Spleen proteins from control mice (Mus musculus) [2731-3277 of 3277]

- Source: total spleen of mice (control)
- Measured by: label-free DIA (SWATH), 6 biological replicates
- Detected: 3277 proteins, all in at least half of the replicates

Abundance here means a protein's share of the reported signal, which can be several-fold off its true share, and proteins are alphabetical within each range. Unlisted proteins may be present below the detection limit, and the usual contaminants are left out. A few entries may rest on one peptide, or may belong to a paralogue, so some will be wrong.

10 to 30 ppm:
symbol,protein
Abcf2,ATP-binding cassette sub-family F member 2
Abhd14b,Putative protein-lysine deacylase ABHD14B
Abhd16a,Phosphatidylserine lipase ABHD16A
Abr,Active breakpoint cluster region-related protein
Abraxas2,BRISC complex subunit Abraxas 2
Acad8,"Isobutyryl-CoA dehydrogenase, mitochondrial"
Acap2,"Arf-GAP with coiled-coil, ANK repeat and PH domain-containing protein 2"
Acat2,"Acetyl-CoA acetyltransferase, cytosolic"
Acbd3,Golgi resident protein GCP60
Acss2,"Acetyl-coenzyme A synthetase, cytoplasmic"
Acy1,Aminoacylase-1
Ado,2-aminoethanethiol dioxygenase
Agap2,"Arf-GAP with GTPase, ANK repeat and PH domain-containing protein 2"
Agfg1,Arf-GAP domain and FG repeat-containing protein 1
Akap12,A-kinase anchor protein 12
Akap8l,A-kinase anchor protein 8-like
Alas2,"5-aminolevulinate synthase, erythroid-specific, mitochondrial"
Alox5,Polyunsaturated fatty acid 5-lipoxygenase
Amdhd2,N-acetylglucosamine-6-phosphate deacetylase
Ampd2,AMP deaminase 2
Ampd3,AMP deaminase 3
Ankrd17,Ankyrin repeat domain-containing protein 17
Ap3m1,AP-3 complex subunit mu-1
Ap3s1,AP-3 complex subunit sigma-1
Ap4s1,AP-4 complex subunit sigma-1
Apaf1,Apoptotic protease-activating factor 1
Apoe,Apolipoprotein E
Appl1,DCC-interacting protein 13-alpha
Arfgap2,ADP-ribosylation factor GTPase-activating protein 2
Arfgef1,Brefeldin A-inhibited guanine nucleotide-exchange protein 1
Arhgef7,Rho guanine nucleotide exchange factor 7
Armc1,Armadillo repeat-containing protein 1
Armc8,Armadillo repeat-containing protein 8
Atg5,Autophagy protein 5
Atl2,Atlastin-2
Atm,Serine-protein kinase ATM
Atp1b1,Sodium/potassium-transporting ATPase subunit beta-1
Bag1,BAG family molecular chaperone regulator 1
Bag5,BAG family molecular chaperone regulator 5
Basp1,Brain acid soluble protein 1
Bccip,BRCA2 and CDKN1A-interacting protein
Bcs1l,Mitochondrial chaperone BCS1
Birc6,Dual E2 ubiquitin-conjugating enzyme/E3 ubiquitin-protein ligase BIRC6
Bnip1,Vesicle transport protein SEC20
Bola1,BolA-like protein 1
Bpgm,Bisphosphoglycerate mutase
Brcc3,Lys-63-specific deubiquitinase BRCC36
Brix1,Ribosome biogenesis protein BRX1 homolog
Cactin,Splicing factor Cactin
Calhm2,Calcium homeostasis modulator protein 2
Carhsp1,Calcium-regulated heat stable protein 1
Carm1,Histone-arginine methyltransferase CARM1
Cavin2,Caveolae-associated protein 2
Cc2d1b,Coiled-coil and C2 domain-containing protein 1B
Ccdc12,Coiled-coil domain-containing protein 12
Ccdc124,Coiled-coil domain-containing protein 124
Ccdc50,Coiled-coil domain-containing protein 50
Ccdc86,Coiled-coil domain-containing protein 86
Ccdc93,Coiled-coil domain-containing protein 93
Ccm2,Cerebral cavernous malformations protein 2 homolog
Cd3d,T-cell surface glycoprotein CD3 delta chain
Cd63,CD63 antigen
Cd84,SLAM family member 5
Cdk13,Cyclin-dependent kinase 13
Cdk5,Cyclin-dependent kinase 5
Cebpz,CCAAT/enhancer-binding protein zeta
Cenpv,Centromere protein V
Cfap20,Cilia- and flagella-associated protein 20
Chchd4,Mitochondrial intermembrane space import and assembly protein 40
Chi3l1,Chitinase-3-like protein 1
Chlsn,Cholesin
Chmp2b,Charged multivesicular body protein 2b
Clasp2,CLIP-associating protein 2
Clcc1,Chloride channel CLIC-like protein 1
Clic4,Chloride intracellular channel protein 4
Clip1,CAP-Gly domain-containing linker protein 1
Clu,Clusterin
Cluh,Clustered mitochondria protein homolog
Cnot10,CCR4-NOT transcription complex subunit 10
Cnot2,CCR4-NOT transcription complex subunit 2
Cnot7,CCR4-NOT transcription complex subunit 7
Coch,Cochlin
Coil,Coilin
Cops7a,COP9 signalosome complex subunit 7a
Cpsf4,Cleavage and polyadenylation specificity factor subunit 4
Cr2,Complement receptor type 2
Crip2,Cysteine-rich protein 2
Cryzl1,Quinone oxidoreductase-like protein 1
Cryzl2,Quinone oxidoreductase-like protein 2
Csnk2a2,Casein kinase II subunit alpha'
Cstf2t,Cleavage stimulation factor subunit 2 tau variant
Ctc1,CST complex subunit CTC1
Ctla2a,Protein CTLA-2-alpha
Ctps1,CTP synthase 1
Cul2,Cullin-2
Cytip,Cytohesin-interacting protein
Czib,CXXC motif containing zinc binding protein
Dcaf7,DDB1- and CUL4-associated factor 7
Dcaf8,DDB1- and CUL4-associated factor 8
Dctn4,Dynactin subunit 4
Dctn6,Dynactin subunit 6
Ddx51,ATP-dependent RNA helicase DDX51
Ddx54,ATP-dependent RNA helicase DDX54
Def6,Differentially expressed in FDCP 6
Dennd2d,DENN domain-containing protein 2D
Dennd4b,DENN domain-containing protein 4B
Denr,Density-regulated protein
Dera,Deoxyribose-phosphate aldolase
Derpc,Decreased expression in renal and prostate cancer protein
Dhx29,ATP-dependent RNA helicase DHX29
Dhx30,ATP-dependent RNA helicase DHX30
Dhx36,ATP-dependent DNA/RNA helicase DHX36
Dis3l2,DIS3-like exonuclease 2
Dmap1,DNA methyltransferase 1-associated protein 1
Dnajb4,DnaJ homolog subfamily B member 4
Dnajb6,DnaJ homolog subfamily B member 6
Dnajc19,Mitochondrial import inner membrane translocase subunit TIM14
Dnase2,Deoxyribonuclease-2-alpha
Dock1,Dedicator of cytokinesis protein 1
Dph5,Diphthine methyl ester synthase
Dpy19l1,Protein C-mannosyl-transferase DPY19L1
Dus3l,tRNA-dihydrouridine(47) synthase [NAD(P)(+)]-like
Dynlt1,Dynein light chain Tctex-type 1
Edc3,Enhancer of mRNA-decapping protein 3
Eef1e1,Eukaryotic translation elongation factor 1 epsilon-1
Ehhadh,Peroxisomal bifunctional enzyme
Eif2b4,Translation initiation factor eIF2B subunit delta
Eif4g3,Eukaryotic translation initiation factor 4 gamma 3
Elac2,Zinc phosphodiesterase ELAC protein 2
Elp1,Elongator complex protein 1
Elp2,Elongator complex protein 2
Eml3,Echinoderm microtubule-associated protein-like 3
Engase,Cytosolic endo-beta-N-acetylglucosaminidase
Epsti1,Epithelial-stromal interaction protein 1
Erlin1,Erlin-1
Exoc2,Exocyst complex component 2
Exoc4,Exocyst complex component 4
Exoc7,Exocyst complex component 7
Exosc3,Exosome complex component RRP40
F5,Coagulation factor V
Faf1,FAS-associated factor 1
Fahd2a,"Oxaloacetate tautomerase Fahd2a, mitochondrial"
Fam114a2,Protein FAM114A2
Fam3c,Protein FAM3C
Fam50a,Protein FAM50A
Fbxo22,F-box only protein 22
Fgd3,"FYVE, RhoGEF and PH domain-containing protein 3"
Fgfr1op2,FGFR1 oncogene partner 2 homolog
Fhl1,Four and a half LIM domains protein 1
Fkbp8,Peptidyl-prolyl cis-trans isomerase FKBP8
Flad1,FAD synthase
Flnb,Filamin-B
Flot1,Flotillin-1
Fn1,Fibronectin
Fnbp4,Formin-binding protein 4
Foxk1,Forkhead box protein K1
Fto,Alpha-ketoglutarate-dependent dioxygenase FTO
Ftsj3,pre-rRNA 2'-O-ribose RNA methyltransferase FTSJ3
Fyb1,FYN-binding protein 1
G3bp2,Ras GTPase-activating protein-binding protein 2
Gabarapl2,Gamma-aminobutyric acid receptor-associated protein-like 2
Gak,Cyclin-G-associated kinase
Gatm,"Glycine amidinotransferase, mitochondrial"
Gba1,Lysosomal acid glucosylceramidase
Gbp3,Guanylate-binding protein 3
Gca,Grancalcin
Gclm,Glutamate--cysteine ligase regulatory subunit
Gfpt1,Glutamine--fructose-6-phosphate aminotransferase [isomerizing] 1
Gga1,ADP-ribosylation factor-binding protein GGA1
Ggct,Gamma-glutamylcyclotransferase
Ggh,Gamma-glutamyl hydrolase
Gimap8,GTPase IMAP family member 8
Gmpr2,GMP reductase 2
Gne,Bifunctional UDP-N-acetylglucosamine 2-epimerase/N-acetylmannosamine kinase
Gnpnat1,Glucosamine 6-phosphate N-acetyltransferase
Golga2,Golgin subfamily A member 2
Gosr2,Golgi SNAP receptor complex member 2
Gpaa1,GPI-anchor transamidase component GPAA1
Gpalpp1,GPALPP motifs-containing protein 1
Gpkow,G-patch domain and KOW motifs-containing protein
Grk6,G protein-coupled receptor kinase 6
Gsk3a,Glycogen synthase kinase-3 alpha
Gys1,"Glycogen [starch] synthase, muscle"
H6pd,GDH/6PGL endoplasmic bifunctional protein
Hagh,"Hydroxyacylglutathione hydrolase, mitochondrial"
Hars2,"Histidine--tRNA ligase, mitochondrial"
Hdgfl2,Hepatoma-derived growth factor-related protein 2
Heatr3,HEAT repeat-containing protein 3
Helb,DNA helicase B
Hk2,Hexokinase-2
Hmg20a,High mobility group protein 20A
Hmgcs2,"Hydroxymethylglutaryl-CoA synthase, mitochondrial"
Hook3,Protein Hook homolog 3
Hscb,Iron-sulfur cluster co-chaperone protein HscB
Hspa13,Heat shock 70 kDa protein 13
Hspa2,Heat shock-related 70 kDa protein 2
Hypk,Huntingtin-interacting protein K
Iba57,"Iron-sulfur cluster assembly factor IBA57, mitochondrial"
Ifngr1,Interferon gamma receptor 1
Immp1l,Mitochondrial inner membrane protease subunit 1
Impa2,Inositol monophosphatase 2
Impdh1,Inosine-5'-monophosphate dehydrogenase 1
Ints1,Integrator complex subunit 1
Ints7,Integrator complex subunit 7
Ipo4,Importin-4
Irf2bpl,Probable E3 ubiquitin-protein ligase IRF2BPL
Irf3,Interferon regulatory factor 3
Irf8,Interferon regulatory factor 8
Irf9,Interferon regulatory factor 9
Irgq,Immunity-related GTPase family Q protein
Iscu,Iron-sulfur cluster assembly enzyme ISCU
Itga4,Integrin alpha-4
Itga6,Integrin alpha-6
Itpr2,"Inositol 1,4,5-trisphosphate-gated calcium channel ITPR2"
Kat7,Histone acetyltransferase KAT7
Kdm1b,Lysine-specific histone demethylase 1B
Kpna1,Importin subunit alpha-5
Lage3,EKC/KEOPS complex subunit Lage3
Lancl1,Glutathione S-transferase LANCL1
Ldah,Lipid droplet-associated hydrolase
Letmd1,LETM1 domain-containing protein 1
Lig1,DNA ligase 1
Lipe,Hormone-sensitive lipase
Lrba,Lipopolysaccharide-responsive and beige-like anchor protein
Lrrc40,Leucine-rich repeat-containing protein 40
Lsm14a,Protein LSM14 homolog A
Macroh2a2,Core histone macro-H2A.2
Malt1,Mucosa-associated lymphoid tissue lymphoma translocation protein 1 homolog
Man1a1,"Mannosyl-oligosaccharide 1,2-alpha-mannosidase IA"
Man2b2,Epididymis-specific alpha-mannosidase
Man2c1,Alpha-mannosidase 2C1
Map2k6,Dual specificity mitogen-activated protein kinase kinase 6
Mapkapk2,MAP kinase-activated protein kinase 2
Mcmbp,Mini-chromosome maintenance complex-binding protein
Mcrip1,Mapk-regulated corepressor-interacting protein 1
Med30,Mediator of RNA polymerase II transcription subunit 30
Mef2c,Myocyte-specific enhancer factor 2C
Mettl16,RNA N(6)-adenosine-methyltransferase METTL16
Mettl3,N(6)-adenosine-methyltransferase catalytic subunit METTL3
Mfsd1,Lysosomal dipeptide transporter MFSD1
Mier1,Mesoderm induction early response protein 1
Mlycd,"Malonyl-CoA decarboxylase, mitochondrial"
Mms19,MMS19 nucleotide excision repair protein homolog
Mob2,MOB kinase activator 2
Morc3,MORC family CW-type zinc finger protein 3
Morf4l1,Mortality factor 4-like protein 1
Mospd2,Motile sperm domain-containing protein 2
Mrpl14,Large ribosomal subunit protein uL14m
Mrpl16,Large ribosomal subunit protein uL16m
Mrpl17,Large ribosomal subunit protein bL17m
Mrpl2,Large ribosomal subunit protein uL2m
Mrpl40,Large ribosomal subunit protein mL40
Mrpl41,Large ribosomal subunit protein mL41
Mrpl46,Large ribosomal subunit protein mL46
Mrpl47,Large ribosomal subunit protein uL29m
Mrpl58,Large ribosomal subunit protein mL62
Mrpl9,Large ribosomal subunit protein bL9m
Mrps15,Small ribosomal subunit protein uS15m
Mrps18a,Large ribosomal subunit protein mL66
Mrps2,Small ribosomal subunit protein uS2m
Mrps31,Small ribosomal subunit protein mS31
Mrps35,Small ribosomal subunit protein mS35
Mtatp6,ATP synthase F(0) complex subunit a
Mtr,Methionine synthase
Mvd,Diphosphomevalonate decarboxylase
Mycbp2,E3 ubiquitin-protein ligase MYCBP2
Myo9b,Unconventional myosin-IXb
Myof,Myoferlin
Naa50,N-alpha-acetyltransferase 50
Nae1,NEDD8-activating enzyme E1 regulatory subunit
Nagk,N-acetyl-D-glucosamine kinase
Ncapd2,Condensin complex subunit 1
Ncbp3,Nuclear cap-binding protein subunit 3
Nck1,SH2/SH3 adapter protein Nck1
Ndrg3,Protein NDRG3
Ndufv3,"NADH dehydrogenase [ubiquinone] flavoprotein 3, mitochondrial"
Nedd4,E3 ubiquitin-protein ligase NEDD4
Nek9,Serine/threonine-protein kinase Nek9
Nfatc2ip,NFATC2-interacting protein
Nfkbie,NF-kappa-B inhibitor epsilon
Nhlrc2,NHL repeat-containing protein 2
Nipbl,Nipped-B-like protein
Nit1,Deaminated glutathione amidase
Nlrx1,NLR family member X1
Nsmce2,E3 SUMO-protein ligase NSE2
Nsmce3,Non-structural maintenance of chromosomes element 3 homolog
Nt5c3a,Cytosolic 5'-nucleotidase 3A
Nt5dc1,5'-nucleotidase domain-containing protein 1
Nub1,NEDD8 ultimate buster 1
Nudcd1,NudC domain-containing protein 1
Nudcd2,NudC domain-containing protein 2
Nudt8,Mitochondrial coenzyme A diphosphatase NUDT8
Nvl,Nuclear valosin-containing protein-like
Nxt1,NTF2-related export protein 1
Oard1,ADP-ribose glycohydrolase OARD1
Oas3,2'-5'-oligoadenylate synthase 3
Ogfr,Opioid growth factor receptor
Oxa1l,Mitochondrial inner membrane protein OXA1L
P01630,Ig kappa chain V-II region 7S34.1
P10404,MLV-related proviral Env polyprotein
Parp14,Protein mono-ADP-ribosyltransferase PARP14
Parvb,Beta-parvin
Pcid2,PCI domain-containing protein 2
Pcif1,mRNA (2'-O-methyladenosine-N(6)-)-methyltransferase
Pcyox1l,Prenylcysteine oxidase 1-like
Pcyt2,Ethanolamine-phosphate cytidylyltransferase
Pgm3,Phosphoacetylglucosamine mutase
Phf14,PHD finger protein 14
Phf6,PHD finger protein 6
Pigt,GPI-anchor transamidase component PIGT
Pin1,Peptidyl-prolyl cis-trans isomerase NIMA-interacting 1
Pip4k2b,Phosphatidylinositol 5-phosphate 4-kinase type-2 beta
Pip4k2c,Phosphatidylinositol 5-phosphate 4-kinase type-2 gamma
Pitpnm1,Membrane-associated phosphatidylinositol transfer protein 1
Plcb2,"1-phosphatidylinositol 4,5-bisphosphate phosphodiesterase beta-2"
Pno1,RNA-binding protein PNO1
Poglut2,Protein O-glucosyltransferase 2
Pold3,DNA polymerase delta subunit 3
Polr2f,"DNA-directed RNA polymerases I, II, and III subunit RPABC2"
Pom121,Nuclear envelope pore membrane protein POM 121
Pou2f2,"POU domain, class 2, transcription factor 2"
Ppan,Suppressor of SWI4 1 homolog
Ppil2,RING-type E3 ubiquitin-protein ligase PPIL2
Ppil3,Peptidyl-prolyl cis-trans isomerase-like 3
Ppp1r10,Serine/threonine-protein phosphatase 1 regulatory subunit 10
Ppp1r11,E3 ubiquitin-protein ligase PPP1R11
Ppp1r21,Protein phosphatase 1 regulatory subunit 21
Ppp3r1,Calcineurin subunit B type 1
Ppp4r1,Serine/threonine-protein phosphatase 4 regulatory subunit 1
Ppp4r2,Serine/threonine-protein phosphatase 4 regulatory subunit 2
Pptc7,Protein phosphatase PTC7 homolog
Prex1,"Phosphatidylinositol 3,4,5-trisphosphate-dependent Rac exchanger 1 protein"
Prkab1,5'-AMP-activated protein kinase subunit beta-1
Prkar2b,cAMP-dependent protein kinase type II-beta regulatory subunit
Prxl2b,Prostamide/prostaglandin F synthase
Psmd10,26S proteasome non-ATPase regulatory subunit 10
Psmg1,Proteasome assembly chaperone 1
Psmg2,Proteasome assembly chaperone 2
Psph,Phosphoserine phosphatase
Ptgr2,Prostaglandin reductase 2
Ptpn2,Tyrosine-protein phosphatase non-receptor type 2
Pum2,Pumilio homolog 2
Pus1,Pseudouridylate synthase 1 homolog
Pwp1,Periodic tryptophan protein 1 homolog
Q8WUR0,Protein C19orf12 homolog
Q91V76,Ester hydrolase C11orf54 homolog
Qrsl1,"Glutamyl-tRNA(Gln) amidotransferase subunit A, mitochondrial"
Rab3gap1,Rab3 GTPase-activating protein catalytic subunit
Rabgef1,Rab5 GDP/GTP exchange factor
Rabl6,Rab-like protein 6
Rad50,DNA repair protein RAD50
Rbbp6,E3 ubiquitin-protein ligase RBBP6
Rbm26,RNA-binding protein 26
Rbm27,RNA-binding protein 27
Rbm28,RNA-binding protein 28
Rbm38,RNA-binding protein 38
Reep5,Receptor expression-enhancing protein 5
Rgs14,Regulator of G-protein signaling 14
Rheb,GTP-binding protein Rheb
Rhot2,Mitochondrial Rho GTPase 2
Ric8a,Chaperone Ric-8A
Rin3,Ras and Rab interactor 3
Ripor2,Rho family-interacting cell polarization regulator 2
Rmc1,Regulator of MON1-CCZ1 complex
Rmdn3,Regulator of microtubule dynamics protein 3
Rnaset2a/Rnaset2b,Ribonuclease T2-A
Rps6ka5,Ribosomal protein S6 kinase alpha-5
Rrm1,Ribonucleoside-diphosphate reductase large subunit
Rtf1,RNA polymerase-associated protein RTF1 homolog
Runx3,Runt-related transcription factor 3
Rwdd1,RWD domain-containing protein 1
Sap130,Histone deacetylase complex subunit SAP130
Sap30bp,SAP30-binding protein
Sars2,"Serine--tRNA ligase, mitochondrial"
Sbf1,Myotubularin-related protein 5
Scly,Selenocysteine lyase
Scrn2,Secernin-2
Scyl3,Protein-associating with the carboxyl-terminal domain of ezrin
Sephs2,"Selenide, water dikinase 2"
Serpina1e,Alpha-1-antitrypsin 1-5
Serpinh1,Serpin H1
Setd1a,Histone-lysine N-methyltransferase SETD1A
Sh3glb2,Endophilin-B2
Sidt2,SID1 transmembrane family member 2
Slc12a6,Solute carrier family 12 member 6
Slc25a22,Mitochondrial glutamate carrier 1
Slc25a35,Solute carrier family 25 member 35
Slc25a51,Mitochondrial nicotinamide adenine dinucleotide transporter SLC25A51
Slc29a1,Equilibrative nucleoside transporter 1
Slc2a1,"Solute carrier family 2, facilitated glucose transporter member 1"
Slc40a1,Ferroportin
Slc66a3,Solute carrier family 66 member 3
Slc7a5,Large neutral amino acids transporter small subunit 1
Smap,Small acidic protein
Smc2,Structural maintenance of chromosomes protein 2
Smc4,Structural maintenance of chromosomes protein 4
Smyd5,Protein-lysine N-trimethyltransferase SMYD5
Snf8,Vacuolar-sorting protein SNF8
Snrnp27,U4/U6.U5 small nuclear ribonucleoprotein 27 kDa protein
Snx18,Sorting nexin-18
Snx30,Sorting nexin-30
Soat1,Sterol O-acyltransferase 1
Spag7,Sperm-associated antigen 7
Sqstm1,Sequestosome-1
Srpk1,SRSF protein kinase 1
Stap1,Signal-transducing adaptor protein 1
Stard5,StAR-related lipid transfer protein 5
Steap3,Metalloreductase STEAP3
Strn4,Striatin-4
Stxbp3,Syntaxin-binding protein 3
Stxbp5,Syntaxin-binding protein 5
Taok3,Serine/threonine-protein kinase TAO3
Tapbpl,Tapasin-related protein
Tax1bp1,Tax1-binding protein 1 homolog
Tbc1d1,TBC1 domain family member 1
Tbc1d5,TBC1 domain family member 5
Tbcd,Tubulin-specific chaperone D
Tbl1xr1,F-box-like/WD repeat-containing protein TBL1XR1
Tbpl1,TATA box-binding protein-like 1
Tex10,Testis-expressed protein 10
Thap11,THAP domain-containing protein 11
Thoc3,THO complex subunit 3
Thyn1,Thymocyte nuclear protein 1
Tk2,"Thymidine kinase 2, mitochondrial"
Tle3,Transducin-like enhancer protein 3
Tmem126a,Transmembrane protein 126A
Tmem168,Transmembrane protein 168
Tmem19,Transmembrane protein 19
Tmem214,Transmembrane protein 214
Toe1,Target of EGR1 protein 1
Tox4,TOX high mobility group box family member 4
Tp53bp1,TP53-binding protein 1
Tp53rkb,EKC/KEOPS complex subunit Tp53rkb
Tprkb,EKC/KEOPS complex subunit Tprkb
Trabd,TraB domain-containing protein
Trappc5,Trafficking protein particle complex subunit 5
Trim14,Tripartite motif-containing protein 14
Trim21,E3 ubiquitin-protein ligase TRIM21
Trim25,E3 ubiquitin/ISG15 ligase TRIM25
Trim34a,E3 ubiquitin-protein ligase TRIM34A
Trmt10c,tRNA methyltransferase 10 homolog C
Trmt5,tRNA (guanine(37)-N(1))-methyltransferase
Trpv2,Transient receptor potential cation channel subfamily V member 2
Tsc22d4,TSC22 domain family protein 4
Tsen34,tRNA-splicing endonuclease subunit Sen34
Tsr2,Pre-rRNA-processing protein TSR2 homolog
Tssc4,U5 small nuclear ribonucleoprotein TSSC4
Ttc33,Tetratricopeptide repeat protein 33
Tubgcp3,Gamma-tubulin complex component 3
Tut1,Speckle targeted PIP5K1A-regulated poly(A) polymerase
Txndc9,Thioredoxin domain-containing protein 9
Txnl4a,Thioredoxin-like protein 4A
Ubash3a,Ubiquitin-associated and SH3 domain-containing protein A
Ube2h,Ubiquitin-conjugating enzyme E2 H
Ube2j1,Ubiquitin-conjugating enzyme E2 J1
Ube2v1,Ubiquitin-conjugating enzyme E2 variant 1
Ube3a,Ubiquitin-protein ligase E3A
Ubfd1,Ubiquitin domain-containing protein UBFD1
Ubl4a,Ubiquitin-like protein 4A
Ubr4,E3 ubiquitin-protein ligase UBR4
Ubxn2b,UBX domain-containing protein 2B
Uck1,Uridine-cytidine kinase 1
Upf2,Regulator of nonsense transcripts 2
Urb1,Nucleolar pre-ribosomal-associated protein 1
Use1,Vesicle transport protein USE1
Usp10,Ubiquitin carboxyl-terminal hydrolase 10
Usp15,Ubiquitin carboxyl-terminal hydrolase 15
Usp47,Ubiquitin carboxyl-terminal hydrolase 47
Utp11,Probable U3 small nucleolar RNA-associated protein 11
Utp15,U3 small nucleolar RNA-associated protein 15 homolog
Vcam1,Vascular cell adhesion protein 1
Vcpip1,Deubiquitinating protein VCPIP1
Vps13c,Intermembrane lipid transfer protein VPS13C
Vps18,Vacuolar protein sorting-associated protein 18 homolog
Vps26b,Vacuolar protein sorting-associated protein 26B
Vps35l,VPS35 endosomal protein-sorting factor-like
Vps45,Vacuolar protein sorting-associated protein 45
Washc1,WASH complex subunit 1
Wbp2,WW domain-binding protein 2
Wdr26,WD repeat-containing protein 26
Wdr6,tRNA (34-2'-O)-methyltransferase regulator WDR6
Wdr74,WD repeat-containing protein 74
Wdr75,WD repeat-containing protein 75
Whr1,Winged helix repair factor 1
Wnk1,Serine/threonine-protein kinase WNK1
Xaf1,XIAP-associated factor 1
Xdh,Xanthine dehydrogenase/oxidase
Xpnpep3,Xaa-Pro aminopeptidase 3
Xpo4,Exportin-4
Xrcc1,DNA repair protein XRCC1
Yipf3,Protein YIPF3
Ylpm1,YLP motif-containing protein 1
Ythdf1,YTH domain-containing family protein 1
Zbtb7a,Zinc finger and BTB domain-containing protein 7A
Zc3h12d,Probable ribonuclease ZC3H12D
Zc3h15,Zinc finger CCCH domain-containing protein 15
Zfr,Zinc finger RNA-binding protein
Zfx,Zinc finger X-chromosomal protein
Znf593,Zinc finger protein 593
Znf638,Zinc finger protein 638
Znf800,Zinc finger protein 800
Znrd2,Protein ZNRD2
Zpr1,Zinc finger protein ZPR1

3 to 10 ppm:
gene name,name
Add2,Beta-adducin
Akt2,RAC-beta serine/threonine-protein kinase
Arl5c/Arl5a/Arl5b,ADP-ribosylation factor-like protein 5C
Atp2b1,Plasma membrane calcium-transporting ATPase 1
Blk,Tyrosine-protein kinase Blk
Borcs5,BLOC-1-related complex subunit 5
Carnmt1,Carnosine N-methyltransferase
Cd55,"Complement decay-accelerating factor, GPI-anchored"
Commd7,COMM domain-containing protein 7
Dhx58,ATP-dependent RNA helicase DHX58
Dusp3,Dual specificity protein phosphatase 3
Eif2d,Eukaryotic translation initiation factor 2D
Exosc1,Exosome complex component CSL4
Fnta,Protein farnesyltransferase/geranylgeranyltransferase type-1 subunit alpha
Gabpb1,GA-binding protein subunit beta-1
Gfer,FAD-linked sulfhydryl oxidase ALR
Gramd4,GRAM domain-containing protein 4
Gstz1,Maleylacetoacetate isomerase
Inpp5b,"Type II inositol 1,4,5-trisphosphate 5-phosphatase"
Ints2,Integrator complex subunit 2
Irak4,Interleukin-1 receptor-associated kinase 4
Larp4b,La-related protein 4B
Mettl26,Methyltransferase-like 26
Mios,GATOR2 complex protein MIOS
Mrfap1,MORF4 family-associated protein 1
Nln,"Neurolysin, mitochondrial"
Nob1,RNA-binding protein NOB1
Nudt7,Peroxisomal coenzyme A diphosphatase NUDT7
Pea15,Astrocytic phosphoprotein PEA-15
Polr2j,DNA-directed RNA polymerase II subunit RPB11
Ppm1f,Protein phosphatase 1F
Prim2,DNA primase large subunit
Prkar2a,cAMP-dependent protein kinase type II-alpha regulatory subunit
Rfxap,Regulatory factor X-associated protein
Rps6ka4,Ribosomal protein S6 kinase alpha-4
Scpep1,Retinoid-inducible serine carboxypeptidase
Slc12a7,Solute carrier family 12 member 7
Smpd2,Sphingomyelin phosphodiesterase 2
Stat5a,Signal transducer and activator of transcription 5A
Tmem106b,Transmembrane protein 106B
Trim65,E3 ubiquitin-protein ligase TRIM65
Vps13a,Intermembrane lipid transfer protein VPS13A
Zfand6,AN1-type zinc finger protein 6
Znf326,DBIRD complex subunit ZNF326